## fnx1 (Multidrug resistance protein fnx1) in Schizosaccharomyces pombe

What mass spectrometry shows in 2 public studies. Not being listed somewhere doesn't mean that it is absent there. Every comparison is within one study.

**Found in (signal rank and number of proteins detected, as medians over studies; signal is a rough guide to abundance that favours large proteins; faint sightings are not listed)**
cultured cells  rank 2100 of 3600 (1 study)

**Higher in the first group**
phosphate-free medium for 8 h vs before starvation [Schizosaccharomyces pombe whole-cell lysates]: 1.8x
phosphate-free medium for 12 h vs before starvation [Schizosaccharomyces pombe whole-cell lysates]: 2.4x
phosphate-free medium for 24 h vs before starvation [Schizosaccharomyces pombe whole-cell lysates]: 2.7x